NHSL1, NHS-like protein 1, Homo sapiens

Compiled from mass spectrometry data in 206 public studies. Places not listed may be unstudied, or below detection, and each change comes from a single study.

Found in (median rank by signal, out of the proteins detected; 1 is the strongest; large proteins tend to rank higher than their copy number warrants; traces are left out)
- ovarian clear cell carcinoma cells	no. 1100 of 6100 (1 study)
- GSC456 glioblastoma stem cells	no. 1300 of 7000 (1 study)
- aortic smooth muscle cells	no. 1100 of 5300 (1 study)
- HaCaT cells (Homo sapiens with Human alphaherpesvirus 1)	no. 1500 of 6600 (1 study)
- SK-MEL-28 cells	no. 2200 of 11000 (1 study)
- urothelial cells	no. 2000 of 7500 (1 study)
- urothelial cells (Homo sapiens with BK polyomavirus)	no. 2100 of 7500 (1 study)
- K029A cells	no. 2200 of 6600 (1 study)
- colorectal tumor	no. 2700 of 10000 (1 study)
- NCI-H2030 cells	no. 2200 of 6200 (1 study)
- colon cancer cells	no. 2300 of 6100 (1 study)
- iPSC-derived retinal pigment epithelium	no. 2600 of 7600 (1 study)
- blastocyst	no. 2300 of 5800 (1 study)
- MD55A3 cells	no. 2800 of 7700 (1 study)
- KM12L4a cells	no. 2400 of 5600 (1 study)
- organotypic epidermis	no. 2800 of 6700 (1 study)
- MDA-MB-468 cells	no. 2700 of 6200 (4 studies, 2100 to 3400)
- renal proximal tubular epithelial cells (Homo sapiens with BK polyomavirus)	no. 3100 of 7500 (1 study)
- renal proximal tubular epithelial cells	no. 3100 of 7500 (1 study)
- HaCaT cells	no. 3200 of 7500 (4 studies, 1700 to 5200)
- BeWo b30 cells	no. 2300 of 4000 (1 study)
- MNT-1 cells	no. 2800 of 5800 (2 studies, 2200 to 3400)
- EBC-1 cells	no. 3100 of 7100 (1 study)
- 1321N1 cells	no. 3900 of 11000 (1 study)
- KM12 cells	no. 3100 of 6700 (1 study)
- LS180 cells	no. 4100 of 11000 (1 study)
- SK-MEL-239 cells	no. 2700 of 4700 (1 study)
- embryoid bodies	no. 3400 of 7200 (1 study)
- MelJuSo cells	no. 3300 of 6700 (1 study)
- bronchial epithelial cells	no. 3000 of 5500 (1 study)
- dermal microvascular endothelial cells	no. 3400 of 6700 (2 studies)
- bronchial epithelial cells (Homo sapiens with Severe acute respiratory syndrome-related coronavirus)	no. 3100 of 5400 (1 study)
- mesenchymal stem cells	no. 3500 of 6900 (2 studies, 1800 to 5200)
- SK-MEL-2 cells	no. 3400 of 6600 (1 study)
- colon organoids	no. 3500 of 6800 (1 study)
- WM239A cells	no. 3600 of 7200 (1 study)
- HFFF-TERT fibroblasts (Homo sapiens with Human betaherpesvirus 5)	no. 3800 of 7800 (1 study)
- A375 cells	no. 3400 of 6200 (10 studies, middle half 3100 to 3600)
- bronchial epithelial cells (Homo sapiens with Severe acute respiratory syndrome coronavirus 2)	no. 3200 of 5400 (1 study)
- head and neck squamous cell carcinoma tumor	no. 4200 of 9200 (1 study)
- retinal pigment epithelium	no. 3700 of 7100 (1 study)
- kidney tubules	no. 3100 of 5000 (1 study)
- PANC-1 cells	no. 3800 of 7200 (4 studies, 3700 to 4600)
- foreskin fibroblasts	no. 3800 of 7200 (1 study)
- HCT116 cells	no. 4000 of 7900 (6 studies, 2800 to 4700)
- induced pluripotent stem cells	no. 3900 of 7200 (3 studies, 3500 to 4300)
- Ishikawa cells	no. 3800 of 6800 (1 study)
- iPSC-derived astrocytes (Homo sapiens with JC polyomavirus)	no. 4000 of 7600 (1 study)
- BT-20 cells	no. 4200 of 8100 (1 study)
- VL-17A cells	no. 3700 of 6100 (1 study)
- SCaBER cells	no. 3400 of 5400 (1 study)
- MIA PaCa-2 cells	no. 4000 of 7000 (1 study)
- colorectal cancer organoids	no. 3800 of 6300 (2 studies, 3800 to 3900)
- MCF7 cells	no. 4300 of 8100 (6 studies, 3100 to 5800)
- 22Rv1 cells	no. 3800 of 6100 (2 studies, 2600 to 4900)
- HAP1 cells	no. 4100 of 7200 (8 studies, middle half 3500 to 4500)
- HT-1080 cells	no. 4600 of 8900 (1 study)
- bone marrow mesenchymal stem cells	no. 4100 of 7100 (1 study)
- HEK293T cells	no. 4500 of 8300 (6 studies, 3200 to 6300)
- umbilical vein endothelial cells	no. 4000 of 6500 (1 study)
- iPSC-derived microglia	no. 4000 of 6500 (1 study)
- Hep3B2.1-7 cells	no. 4100 of 6600 (1 study)
- SUM159PT cells	no. 4100 of 6800 (2 studies, 3900 to 4300)
- MDA-MB-231-LM2 cells	no. 3800 of 5600 (1 study)
- H1299 cells	no. 4400 of 7500 (2 studies, 4000 to 4700)
- RKO cells	no. 4200 of 7000 (1 study)
- NCI-H1568 cells	no. 4300 of 7200 (1 study)
- cerebral organoids	no. 4200 of 6900 (2 studies, 3400 to 5100)
- RCC4 cells	no. 4100 of 6300 (1 study)
- Huh7 cells	no. 4400 of 7400 (5 studies, 3100 to 5000)
- SW620 cells	no. 4500 of 7300 (2 studies, 4400 to 4600)
- fibroblasts (Homo sapiens with Murine respirovirus)	no. 4500 of 7300 (1 study)
- HEK293 cells	no. 4600 of 7700 (12 studies, middle half 3700 to 5200)
- fibroblasts	no. 4500 of 7300 (1 study)
- cultured breast cell line	no. 4400 of 6900 (1 study)
- skin organoid epidermis	no. 4500 of 7100 (1 study)
- cortical organoids	no. 4100 of 6100 (1 study)
- A549 cells	no. 4800 of 8000 (3 studies, 3700 to 5500)
- LPS141 cells	no. 4400 of 6600 (1 study)
- colon goblet cells	no. 4400 of 6800 (1 study)
- MDA-MB-231 cells	no. 4700 of 7700 (1 study)
- iPSC-derived neuronal cells	no. 4700 of 7600 (1 study)
- Huh7 cells (Homo sapiens with SARS coronavirus)	no. 4300 of 6500 (1 study)
- liver endothelial cells	no. 4900 of 8400 (1 study)
- LS174T cells	no. 4200 of 6000 (1 study)
- neural stem cells	no. 5000 of 8400 (2 studies, 4100 to 5800)
- melanoma cells	no. 4700 of 7400 (1 study)
- Flp-In T-REx 293 cells	no. 5000 of 8300 (1 study)
- MCF10A cells	no. 4800 of 7500 (2 studies, 3900 to 5600)
- lung endothelial cells	no. 5100 of 8500 (1 study)
- KBM-7 cells	no. 4800 of 7500 (1 study)
- SW1990 cells	no. 4600 of 7000 (1 study)
- embryonic stem cells	no. 5100 of 8300 (2 studies, 3700 to 6500)
- kidney endothelial cells	no. 5100 of 8500 (1 study)
- brain endothelial cells	no. 5200 of 8500 (1 study)
- transplanted colon organoids	no. 4600 of 6700 (1 study)
- endothelial colony forming cells	no. 5200 of 8300 (1 study)
- SNU-423 cells	no. 4600 of 6600 (1 study)
- gastric cancer cell lines	no. 5000 of 7500 (1 study)
- HUVEC	no. 5300 of 8500 (3 studies, 4300 to 5600)
- MEL202 R625G-DEG cells	no. 5100 of 7900 (1 study)
- aortic endothelial cells	no. 5300 of 8600 (1 study)
- SNU-C5 cells (Homo sapiens with Escherichia coli)	no. 5500 of 9100 (1 study)
- SNU-C5 cells	no. 5200 of 8000 (1 study)
- A431 cells	no. 5200 of 7900 (1 study)
- SW480 cells	no. 5400 of 8500 (3 studies, 4900 to 5500)
- glioma stem cells	no. 4900 of 7000 (1 study)
- HFFF-TERT fibroblasts (Homo sapiens with Vaccinia virus)	no. 5000 of 7200 (1 study)
- D283 Med cells	no. 5700 of 9600 (1 study)
- LS1034 cells	no. 5200 of 7900 (1 study)
- KYSE-270 cells	no. 5400 of 8300 (1 study)
- lentoid bodies	no. 5500 of 8700 (1 study)
- blood outgrowth endothelial cells	no. 5400 of 8300 (1 study)
- HepG2 cells	no. 5400 of 8200 (6 studies, 3800 to 5900)
- Flp-In 293 cells	no. 5200 of 7700 (1 study)
- COR-L24 cells	no. 5500 of 8500 (1 study)
- HT-29 cells	no. 5700 of 9100 (3 studies, 2400 to 5900)
- SU.86.86 cells	no. 5400 of 7900 (1 study)
- iPSC-derived dopaminergic neurons	no. 5600 of 8800 (1 study)
- iPSC-derived cardiomyocytes	no. 6500 of 11000 (1 study)
- cardiac endothelial cells	no. 5700 of 8400 (1 study)
- glioblastoma cells	no. 5800 of 8700 (2 studies, 5000 to 6700)
- prostate cancer cells	no. 6200 of 9600 (1 study)
- Merkel cell carcinoma xenograft tumor (Homo sapiens with Mus musculus)	no. 6700 of 11000 (1 study)

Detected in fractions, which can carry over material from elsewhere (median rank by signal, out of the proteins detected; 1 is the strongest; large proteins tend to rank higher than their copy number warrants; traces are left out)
- Huh7 cells, cytoplasm	no. 1300 of 5700 (1 study)

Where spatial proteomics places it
- cytosol, including cytoskeleton	HCC827 cells, NCI-H322 cells, U251 cells
- nucleus	U2OS cells, CFBE41o- cells

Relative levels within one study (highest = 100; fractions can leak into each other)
- skin cancer cell lines 100, esophagus cancer cell lines 83, upper aerodigestive tract cancer cell lines 66, stomach cancer cell lines 64, down to autonomic ganglia cancer cell lines 13
- HCC1143 cells 100, BT-20 cells 91, HCC1419 cells 86, MCF7 cells 79, down to MDA-MB-157 cells 43
- MDA-MB-468 cells 100, HCC1599 cells 80, BT-549 cells 65, HCC1937 cells 58, down to MDA-MB-231 cells 34
- HT-29 cells 100, induced pluripotent stem cells 81, RKO cells 38
- A375 cells 100, SK-MEL-3 cells 75, G-361 cells 53, SK-MEL-1 cells 40, down to RPMI-7951 cells 17
- 697 cells 100, NALM-6 cells 98, COG-LL-402h cells 92, Kasumi-2 cells 80, down to TALL-104 cells 19
- CAL-33 cells 100, SK-N-AS cells 42, Jurkat cells 18, HEK293T cells 15
- NCI-H2030 cells 100, SK-MEL-2 cells 64, A431 cells 50, LPS141 cells 36, down to NCI-H1975 cells 15

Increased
- doxycycline-induced SPG7 E409Q vs uninduced (DMSO) — human HEK cells with inducible His-tagged SPG7 — 1.7x (n=5)
- cysteine-free medium vs complete medium (24 h) — human HEK293T cells — 1.7x (n=4)
- cysteine-free vs cysteine-containing medium, non-targeting siRNA — human HEK293T cells — 2.6x (n=3)
- cysteine-free vs cysteine-containing medium, LRRC58 siRNA — human HEK293T cells — 2.3x (n=3)
- DMAG-17 (3 days) vs untreated — proliferative early-passage human IMR90 lung fibroblasts — 1.8x (n=3)
- day 13 of differentiation vs day 0 iPSCs — human Ff-I01 iPSCs differentiated into hepatocyte-like cells in 2D culture — 1.5x (n=3)
- day 17 of differentiation vs day 0 iPSCs — human Ff-I01 iPSCs differentiated into hepatocyte-like cells in 2D culture — 2.8x (n=2)
- day 21 of differentiation vs day 0 iPSCs — human Ff-I01 iPSCs differentiated into hepatocyte-like cells in 2D culture — 2.1x (n=3)
- erdafitinib-resistant vs parental — human JMSU1 bladder cancer cells — 1.5x (n=3)
- pitavastatin (24 h) vs DMSO, in BRAF-inhibitor resistant cells — human K029A melanoma cells — 1.3x (n=3)
- squamous cell carcinoma vs adenocarcinoma — early-stage non-small cell lung cancer tumours — 1.5x (n=32)
- TR-57 (150 nM, 48 h) vs DMSO vehicle — human MDA-MB-231 triple-negative breast cancer cells — 1.6x (n=11)
- day 120 vs day 40 in hSYN1::dTomato+ neurons — hSYN1::dTomato-positive cells FACS-sorted from telencephalic organoids grown from human H9 dual reporter stem cells — 2.4x (n=3)
- sotorasib plus JWJ-01-306 vs sotorasib alone (3 days) — human pancreatic ductal adenocarcinoma cells — 1.9x (n=3)
- 10 µM TBBPA vs DMSO (8 days) — in vitro differentiated human SGBS adipocytes — 2.8x (n=4)
- 10 µM TCBPA vs DMSO (8 days) — in vitro differentiated human SGBS adipocytes — 2.2x (n=4)
- EZH2 inhibitor vs DMSO — human SU-DHL-6 diffuse large B cell lymphoma cells — 1.6x (n=4)
- day 90 vs day 60 — intact dorsal forebrain-enriched telencephalic organoids grown from human H9 embryonic stem cells — 1.5x (n=3)
- DON vs untreated — human U1 promonocytic cells latently infected with HIV-1 — 1.4x (n=3)
- DON plus prostratin vs untreated — human U1 promonocytic cells latently infected with HIV-1 — 1.9x (n=3)
- etoposide-resistant WERI-ETOR vs parental WERI-RB1 — human WERI-RB1 retinoblastoma cells — 1.9x (n=5)

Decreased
- PeS-9 (4 µM, 48 h) vs DMSO vehicle — human 22Rv1 prostate cancer cells — 2x (n=3)
- BRAF-inhibitor-resistant A375R vs parental A375, both DMSO-treated — BRAF-inhibitor-resistant human A375R melanoma cells selected with PLX4032 vs human A375 melanoma cells — 1.8x (n=4)
- osteogenic induction for 14 days vs growth medium (day 0), mock control cells — human ASC/TERT1 adipose-derived mesenchymal stem cells carrying an empty vector — 2.5x (n=3)
- osteogenic induction for 14 days vs growth medium (day 0), control shRNA cells — human ASC/TERT1 adipose-derived mesenchymal stem cells carrying a control shRNA vector — 1.9x (n=3)
- 5 µM FRB44 vs untreated — patient-derived GNS166 glioma stem cells cultured as adherent neural stem cell cultures — 2.1x (n=4)
- 5 µM FRB56 vs untreated — patient-derived GNS166 glioma stem cells cultured as adherent neural stem cell cultures — 2x (n=4)
- hypoxia (1% O2, 1 week) vs normoxia (21% O2) — human HEK293 wild-type cells — 1.6x (n=3)
- chronic heat stress 39 °C for 1 day vs 37 °C, Hsp90α knockout — human HEK293T cells — 1.5x (n=3)
- chronic heat stress 39 °C for 4 days vs 37 °C, Hsp90α knockout — human HEK293T cells — 1.7x (n=3)
- MG132 vs DMSO in cysteine-free medium — human HEK293T cells — 1.9x (n=4)
- MERS-CoV infection (24 h) vs mock — human Huh7 hepatoma cells — 1.3x (n=3)
- day 4 vs day 0 of neuronal differentiation — H9 human embryonic stem cells differentiating into induced neurons by NGN2 induction — 1.8x (n=2)
- day 6 vs day 0 of neuronal differentiation — H9 human embryonic stem cells differentiating into induced neurons by NGN2 induction — 2x (n=2)
- day 8 vs day 0 of neuronal differentiation — H9 human embryonic stem cells differentiating into induced neurons by NGN2 induction — 2.6x (n=2)
- day 10 vs day 0 of neuronal differentiation — H9 human embryonic stem cells differentiating into induced neurons by NGN2 induction — 3x (n=2)
- day 12 vs day 0 of neuronal differentiation — H9 human embryonic stem cells differentiating into induced neurons by NGN2 induction — 3.8x (n=2)
- day 7 of neuronal induction vs undifferentiated iPSCs — human iPSC-derived cells carrying doxycycline-inducible NGN2, cultured feeder-free — 2.6x (n=3)
- day 14 of neuronal induction vs undifferentiated iPSCs — human iPSC-derived cells carrying doxycycline-inducible NGN2, cultured feeder-free — 2.3x (n=3)
- JC polyomavirus infection (day 14) vs mock infection — small extracellular vesicles from the supernatant of human iPSC-derived astrocytes — 1.9x (n=4)
- JC polyomavirus infection (day 21) vs mock infection — small extracellular vesicles from the supernatant of human iPSC-derived astrocytes — 2.1x (n=4)
- JC polyomavirus infection (day 28) vs mock infection — small extracellular vesicles from the supernatant of human iPSC-derived astrocytes — 2.1x (n=4)
- chronic BRAF-inhibitor resistant vs parental, both DMSO-treated — human K029A melanoma cells — 1.6x (n=3)
- pitavastatin plus GGPP vs pitavastatin alone, in BRAF-inhibitor resistant cells — human K029A melanoma cells — 1.4x (n=3)
- LNCaP prostate cancer cells vs benign RWPE-1 cells, both in MEM — human LNCaP prostate cancer cells vs human RWPE-1 benign prostate epithelial cells — quantified only in RWPE-1 MEM (n=3)
- co-culture with neural progenitor cells vs spheroids alone — human MCF-7 breast cancer cells FACS-sorted from 3D spheroids — 1.5x (n=4)
- STARD7 shRNA knockdown vs control shRNA — human MCF7 breast cancer cells — 1.6x (n=3)
- long-term estrogen-deprived (LTED) vs parental, both serum-starved and unstimulated — human MCF7 breast cancer cells — 2.3x (n=3)
- tamoxifen-resistant (TAMR) vs parental, both serum-starved and unstimulated — human MCF7 breast cancer cells — 1.5x (n=3)
- palbociclib (7 days) vs DMSO, in serum-containing medium — human MDA-MB-231 breast cancer cells — 1.9x (n=2)
- palbociclib (7 days) vs DMSO, serum-free medium for the last 24 h — human MDA-MB-231 breast cancer cells — 2x (n=3)
- RMC-7977 (168 h) vs DMSO — human PANC-1 pancreatic cancer cells — 1.9x (n=3)
- sotorasib (3 days) vs DMSO — human pancreatic ductal adenocarcinoma cells — 2.3x (n=3)
- 500 nM brequinar (7 days) vs DMSO — human PaTu-8902 pancreatic cancer cells — 1.5x (n=3)
- 5 uM brequinar (7 days) vs DMSO — human PaTu-8902 pancreatic cancer cells — 1.9x (n=3)
- 5 uM brequinar (24 h) vs DMSO — human PaTu-8988T pancreatic cancer cells — 1.6x (n=3)
- PC3 prostate cancer cells vs benign RWPE-1 cells, both in MEM — human PC3 prostate cancer cells vs human RWPE-1 benign prostate epithelial cells — quantified only in RWPE-1 MEM (n=3)
- day 8 vs day 0 of neuronal induction, 3D culture — human ReNcell neural stem cells differentiated into neurons — 1.4x (n=2)
- day 18 vs day 0 of neuronal induction, 3D culture — human ReNcell neural stem cells differentiated into neurons — 1.8x (n=2)
- 12 h after enzymatic dissociation vs undissociated monolayer — human induced pluripotent stem cell-derived retinal pigment epithelium monolayers — 1.3x (n=3)
- MVA infection with cytosine arabinoside (12 h) vs mock-infected (12 h) — PMA-differentiated human THP-1 macrophages — 1.4x (n=2)
- TBXT-inhibiting DARPin D4 vs control DARPin E3_5, both with non-targeting sgRNA — human UM-Chor1 chordoma cells expressing Cas9 — 2.4x (n=3)
- TBXT-inhibiting DARPin D4 vs control DARPin E3_5, both with IGFBP3 knockout — human UM-Chor1 chordoma cells expressing Cas9 — 2.3x (n=3)

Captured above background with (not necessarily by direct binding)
- FLAG-ABI1 pull-down vs empty vector — anti-FLAG pull-downs from human HCT116 cells — 10x (n=7)
- EPHB6-BirA*-FLAG pull-down vs YFP-BirA*-FLAG control — streptavidin pull-downs from human Flp-In T-REx HEK293 cells expressing BirA* fusion proteins, treated with tetracycline and biotin — quantified only in EPHB6 bait (n=3)
- EPHA2-BirA*-FLAG BioID vs YFP-BirA*-FLAG control — streptavidin pull-downs from human HEK293 T-REx cells expressing BirA*-FLAG fusions, induced with tetracycline and treated with biotin — quantified only in EPHA2 BioID (n=3)
- FLAG-GFP PPP2R1A pull-down vs FLAG-GFP alone — FLAG-GFP tandem affinity purifications from human MCF10A cells — quantified only in MCF10A PPP2R1A (n=3)
- WSC tandem affinity purification vs control purification — FLAG-PC tandem affinity purifications from human MCF10A cells expressing FLAG-GFP PPP2R1A — quantified only in WSC purification (n=2)
- FLAG-GFP PPP2R1A pull-down vs FLAG-GFP alone — FLAG-GFP tandem affinity purifications from human MDA-MB-231 cells — quantified only in MDA PPP2R1A (n=3)
- MCAM-BirA*-HA pull-down vs Lyn11-BirA*-HA pull-down — BioID streptavidin pull-downs from human melanoma cells — 2.1x (n=3)

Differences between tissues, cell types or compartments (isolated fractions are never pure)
- late vs early endosomes, infected without amphotericin B — Homo sapiens A549 cells — 3x lower (n=3)
- PC3 vs 22RV1 cells, both vehicle controls in full medium — Homo sapiens — 3.9x lower (n=2)
- RKO cells vs iPSCs — Homo sapiens — 2x lower (n=3)
- small extracellular vesicles vs cell lysate — human SW620 colorectal cancer cells — quantified only in SW620 sEV (n=3)

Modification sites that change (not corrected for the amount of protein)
- S1089 phosphorylation (Q5SYE7): RICTOR shRNA vs scrambled shRNA, both not irradiated — human ACHN kidney cancer cells with RICTOR shRNA vs human ACHN kidney cancer cells with scrambled shRNA — 2.1x lower (n=4)
- S1089 phosphorylation (Q5SYE7): 10% serum (10 min) vs untreated — human DLD-1 cells — 5.3x higher (n=4)
- S1089 phosphorylation (Q5SYE7): 10% serum (10 min) vs untreated — human HaCaT cells — 3.7x higher (n=4)
- S1089 phosphorylation (Q5SYE7): long-term estrogen-deprived (LTED) vs parental, both serum-starved and unstimulated — human MCF7 breast cancer cells — 4.1x lower (n=3)
- S1089 phosphorylation (Q5SYE7): 2 µM rosiglitazone vs solvent control — differentiated human SGBS adipocytes at day 12 — quantified only in rosiglitazone (n=4)
- S1089 phosphorylation (Q5SYE7): differentiated adipocytes (solvent) vs preadipocytes — differentiated human SGBS adipocytes at day 12 vs human SGBS preadipocytes — quantified only in preadipocytes (n=4)
- S1089 phosphorylation (Q5SYE7): additional 10% serum (10 min) vs untreated — human SU-DHL-4 cells — 3.3x lower (n=4)
- S1167 phosphorylation (Q5SYE7): 10% serum (10 min) vs untreated — human cardiac myocytes (HCM) in culture — 2.3x lower (n=4)
- S1167 phosphorylation (Q5SYE7): 10% serum (10 min) vs untreated — human ML-1 cells — 3.9x lower (n=4)
- S1181 phosphorylation (Q5SYE7): 10% serum (10 min) vs untreated — human cardiac myocytes (HCM) in culture — 28x lower (n=4)
- S1181 phosphorylation (Q5SYE7): 10% serum (10 min) vs untreated — human HaCaT cells — 41x lower (n=4)
- S1191 phosphorylation (Q5SYE7): MRTX1257 (24 h) vs DMSO — human MIA PaCa-2 pancreatic cancer cells — 1.8x lower (n=4)
- S1233 phosphorylation (Q5SYE7): 10% serum (10 min) vs untreated — human DLD-1 cells — 1.8x higher (n=4)
- S1233 phosphorylation (Q5SYE7): 10% serum (10 min) vs untreated — human HaCaT cells — 1.6x higher (n=4)
- S1233 phosphorylation (Q5SYE7): Salmonella infection (30 min) vs uninfected — human HCT116 cells — 1.6x higher (n=3)
- S1233 phosphorylation (Q5SYE7): advanced heart failure vs non-failing control — left ventricle myocardium of adult humans — 3.4x higher (n=8)
- S1233 phosphorylation (Q5SYE7): differentiated adipocytes (solvent) vs preadipocytes — differentiated human SGBS adipocytes at day 12 vs human SGBS preadipocytes — 4.1x lower (n=4)
- S1233 phosphorylation (Q5SYE7): SCF (30 min) vs untreated — human skin-derived mast cells cultured from skin — quantified only in SCF 30 min (n=3)
- S1233 phosphorylation (Q5SYE7): SCF (30 min) vs untreated — human skin-derived mast cells cultured from foreskin tissue — quantified only in SCF 30 min (n=3)
- S1233 phosphorylation (Q5SYE7): LB-100 (4 µM, 12 h) vs untreated — human SW-480 colorectal adenocarcinoma cells — 1.7x higher (n=4)
- S1276 phosphorylation (Q5SYE7): 10% serum (10 min) vs untreated — human cardiac myocytes (HCM) in culture — 1.6x higher (n=4)
- S1276 phosphorylation (Q5SYE7): 10% serum (10 min) vs untreated — human DLD-1 cells — 2x higher (n=4)
- S1377 phosphorylation (Q5SYE7): copanlisib (24 h) vs vehicle control (24 h) — human pancreatic ductal adenocarcinoma cells — 2.5x higher (n=3)
- S1377 phosphorylation (Q5SYE7): 8 days vs 0 min of differentiation — human pluripotent stem cells differentiating into cerebral organoids — 3x higher (n=4)
- S1386 phosphorylation (Q5SYE7): 10% serum (10 min) vs untreated — human cardiac myocytes (HCM) in culture — 1.7x lower (n=4)
- S1386 phosphorylation (Q5SYE7): cisplatin for 24 h vs untreated, V5 control cells — human OVCAR5 ovarian cancer cells — 3.1x higher (n=4)
- S1386 phosphorylation (Q5SYE7): cisplatin for 24 h vs untreated, V5-CT45 cells — human OVCAR5 ovarian cancer cells — 2.9x higher (n=4)
- S1386 and/or S1388 phosphorylation (Q5SYE7): CT45 siRNA vs control siRNA, untreated — human 59M ovarian cancer cells — 1.8x higher (n=4)
- S1386 and/or S1388 phosphorylation (Q5SYE7): CT45 siRNA vs control siRNA, carboplatin — human 59M ovarian cancer cells — 1.9x higher (n=4)
- S1388 phosphorylation (Q5SYE7): 10% serum (10 min) vs untreated — human BT-474 cells — 1.6x higher (n=4)
- S1388 phosphorylation (Q5SYE7): cisplatin for 24 h vs untreated, V5 control cells — human OVCAR5 ovarian cancer cells — 3.1x higher (n=4)
- S1388 phosphorylation (Q5SYE7): cisplatin for 24 h vs untreated, V5-CT45 cells — human OVCAR5 ovarian cancer cells — 2.9x higher (n=4)
- S1399 phosphorylation (Q5SYE7): 10% serum (10 min) vs untreated — human HaCaT cells — 28x lower (n=4)
- S1402 phosphorylation (Q5SYE7): 10% serum (10 min) vs untreated — human DLD-1 cells — 7.4x lower (n=4)
- S1402 phosphorylation (Q5SYE7): 10% serum (10 min) vs untreated — human HaCaT cells — 32x lower (n=4)
- S1417 phosphorylation (Q5SYE7): USP7 inhibitor (2 h) vs untreated — human retinal pigment epithelial cells — 2x higher (n=3)
- S1417 phosphorylation (Q5SYE7): okadaic acid vs untreated — human retinal pigment epithelial cells — 5.2x higher (n=3)
- S1467 phosphorylation (Q5SYE7): cisplatin for 24 h vs untreated, V5 control cells — human OVCAR5 ovarian cancer cells — quantified only in V5 cisplatin 24h (n=4)
- S1467 phosphorylation (Q5SYE7): 10 µM ALGERNON (72 h) vs untreated — human U251 glioblastoma cells — 1.7x higher (n=4)
- S1472 phosphorylation (Q5SYE7): 10% serum (10 min) vs untreated — human BT-474 cells — 17x lower (n=4)
- S1472 phosphorylation (Q5SYE7): 10% serum (10 min) vs untreated — human DLD-1 cells — 36x lower (n=4)
- S1472 phosphorylation (Q5SYE7): vvDD-IL2 vaccinia virus infection vs mock — human PANC-1 pancreatic carcinoma cells — 1.4x lower (n=4)
- S1495 phosphorylation (Q5SYE7): Salmonella infection (30 min) vs uninfected — human HCT116 cells — 2.3x higher (n=3)
- S1495 phosphorylation (Q5SYE7): Salmonella infection for 2 h vs 30 min — human HCT116 cells — 1.6x lower (n=3)
- S1495 phosphorylation (Q5SYE7): okadaic acid vs untreated — human retinal pigment epithelial cells — 2.1x higher (n=3)
- S1523 phosphorylation (Q5SYE7): 10% serum (10 min) vs untreated — human HaCaT cells — 28x higher (n=4)
- S1555 phosphorylation (Q5SYE7): 10% serum (10 min) vs untreated — human cardiac myocytes (HCM) in culture — 2.9x lower (n=4)
- S198 phosphorylation (Q5SYE7): 10% serum (10 min) vs untreated — human cardiac myocytes (HCM) in culture — 42x lower (n=4)
- S198 phosphorylation (Q5SYE7): 10% serum (10 min) vs untreated — human HaCaT cells — 1.9x higher (n=4)
- S198 phosphorylation (Q5SYE7): 10% serum (10 min) vs untreated — human ML-1 cells — 3.1x lower (n=4)
- S198 phosphorylation (Q5SYE7): DYRK1A(WT)-SFB overexpression vs parental — human RPE-1 retinal pigment epithelial cells — 1.6x lower (n=4)
- S198 phosphorylation (Q5SYE7): kinase-dead DYRK1A(K188R)-SFB vs wild-type DYRK1A-SFB overexpression — human RPE-1 retinal pigment epithelial cells — 1.4x higher (n=4)
- S322 phosphorylation (Q5SYE7): Salmonella infection (30 min) vs uninfected — human HCT116 cells — 1.8x lower (n=3)
- S328 phosphorylation (Q5SYE7): 10% serum (10 min) vs untreated — human cardiac myocytes (HCM) in culture — 2.3x lower (n=4)
- S328 phosphorylation (Q5SYE7): Salmonella infection (30 min) vs uninfected — human HCT116 cells — 1.8x lower (n=3)
- S328 phosphorylation (Q5SYE7): differentiated adipocytes (solvent) vs preadipocytes — differentiated human SGBS adipocytes at day 12 vs human SGBS preadipocytes — quantified only in preadipocytes (n=4)
- S328 phosphorylation (Q5SYE7): 8 days vs 0 min of differentiation — human pluripotent stem cells differentiating into cerebral organoids — 1.4x higher (n=4)
- S328 phosphorylation (Q5SYE7): MRTX1257 (72 h) vs DMSO — human SW837 colorectal cancer cells — 1.4x lower (n=4)
- S470 phosphorylation (Q5SYE7): MRTX1257 (24 h) vs DMSO — human NCI-H358 lung cancer cells — 1.6x lower (n=4)
- S470 phosphorylation (Q5SYE7): MRTX1257 (24 h) vs DMSO — human MIA PaCa-2 pancreatic cancer cells — 2.1x lower (n=4)
- S470 phosphorylation (Q5SYE7): 8 days vs 0 min of differentiation — human pluripotent stem cells differentiating into cerebral organoids — 1.7x higher (n=4)
- S639 phosphorylation (Q5SYE7): 10% serum (10 min) vs untreated — human HepG2 cells — 3.3x higher (n=4)
- S662 phosphorylation (Q5SYE7): Prostetin (250 nM, 1 h) vs DMSO, both stimulated with bFGF — human D425 medulloblastoma cells — 1.5x lower (n=3)
- S875 phosphorylation (Q5SYE7): 4 days vs 0 min of differentiation — human pluripotent stem cells differentiating into cerebral organoids — 1.6x lower (n=4)
- T1392 phosphorylation (Q5SYE7): 10% serum (10 min) vs untreated — human BT-474 cells — 17x higher (n=4)
- T1392 phosphorylation (Q5SYE7): 10% serum (10 min) vs untreated — human cardiac myocytes (HCM) in culture — 5.2x higher (n=4)
- T1392 phosphorylation (Q5SYE7): 10% serum (10 min) vs untreated — human DLD-1 cells — 13x higher (n=4)
- T1392 phosphorylation (Q5SYE7): 10% serum (10 min) vs untreated — human HaCaT cells — 40x higher (n=4)
- T1392 phosphorylation (Q5SYE7): 10% serum (10 min) vs untreated — human HepG2 cells — 2.8x higher (n=4)
- T1392 phosphorylation (Q5SYE7): 10% serum (10 min) vs untreated — human ML-1 cells — 6.1x higher (n=4)
- T382 phosphorylation (Q5SYE7): hypoxia and glucose deprivation vs normoxia and glucose-replete — human 5637 bladder cancer cells — 2.6x higher (n=3)
- T862 phosphorylation (Q5SYE7): Salmonella infection (30 min) vs uninfected — human HCT116 cells — 3.1x higher (n=3)
- T862 phosphorylation (Q5SYE7): Salmonella infection (2 h) vs uninfected — human HCT116 cells — 1.7x higher (n=3)
- Y579 phosphorylation (Q5SYE7): 10% serum (10 min) vs untreated — human DLD-1 cells — 16x lower (n=4)